# Arabidopsis thaliana At2g34970, Translation initiation factor eIF2B subunit epsilon

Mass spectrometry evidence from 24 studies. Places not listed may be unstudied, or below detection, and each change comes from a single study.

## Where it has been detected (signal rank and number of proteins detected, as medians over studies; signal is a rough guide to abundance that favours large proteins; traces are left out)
- mature pollen | rank 840 of 3700 (1 study)
- seed | rank 2400 of 7800 (1 study)
- seedling | rank 2000 of 4700 (9 studies, middle half 1400 to 2500)
- cell suspension culture | rank 2200 of 4800 (1 study)
- shoot | rank 2500 of 6000 (3 studies, 2400 to 3900)
- cultured cells | rank 2300 of 5100 (2 studies, 1900 to 2800)
- root | rank 2900 of 7100 (4 studies, 1600 to 4800)
- leaf | rank 2200 of 3100 (1 study)
- whole plant | rank 4100 of 7700 (2 studies, 2700 to 5400)

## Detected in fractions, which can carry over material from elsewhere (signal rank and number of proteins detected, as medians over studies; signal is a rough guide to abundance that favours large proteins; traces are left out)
- seed, polysomes | rank 1300 of 5300 (1 study)
- cell suspension culture, soluble fraction | rank 1700 of 6000 (1 study)

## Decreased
- imbibed (48 h) vs after-ripened seeds, monosomal fraction [seeds of Arabidopsis thaliana accession Cvi-0]: 6.6× (n=3)
- Cvi-0 vs Col-0, imbibed seeds, monosomal fraction [seeds of Arabidopsis thaliana accession Cvi-0 vs seeds of Arabidopsis thaliana accession Col-0]: 2.9× (n=3)
- carbon starvation vs control with carbon [Arabidopsis thaliana Col-0 plants]: 3.2× (n=4)
- nitrogen starvation vs control with nitrogen [Arabidopsis thaliana Col-0 plants]: 3.2× (n=4)
- nitrogen starvation vs control with nitrogen, in atg5 knockout [Arabidopsis thaliana plants]: 2.8× (n=4)
- nitrogen starvation vs control with nitrogen, in atg7 knockout [Arabidopsis thaliana plants]: 2.4× (n=4)
- nitrogen starvation vs control with nitrogen, in atg8 nine-gene mutant [Arabidopsis thaliana plants]: 2.7× (n=4)

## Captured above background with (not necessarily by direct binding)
- EDS1-YFP pull-down vs TRB1-GFP pull-down [anti-GFP pull-downs from nuclei-enriched leaf fractions of Arabidopsis thaliana plants infiltrated with Pseudomonas syringae pv. tomato DC3000 avrRps4]: 3× (n=4)
- YFP-PAD4 pull-down vs YFP alone [GFP-trap pull-downs from rosette leaves of Arabidopsis thaliana 6 h after Pf0-1 avrRps4 infiltration]: quantified only in PAD4 WT (n=4)

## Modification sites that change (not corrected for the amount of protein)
- S540 phosphorylation (AT2G34970): phosphate vs phosphate-starved [Arabidopsis thaliana suspension cell cultures]: 4× higher (n=4)
- T514 phosphorylation (AT2G34970): phosphate vs phosphite [Arabidopsis thaliana suspension cell cultures]: 7.2× lower (n=3)
- T522 phosphorylation (AT2G34970): phosphite vs phosphate-starved [Arabidopsis thaliana suspension cell cultures]: 5.2× higher (n=3)
- T522 phosphorylation (AT2G34970): phosphate vs phosphite [Arabidopsis thaliana suspension cell cultures]: 3.9× lower (n=3)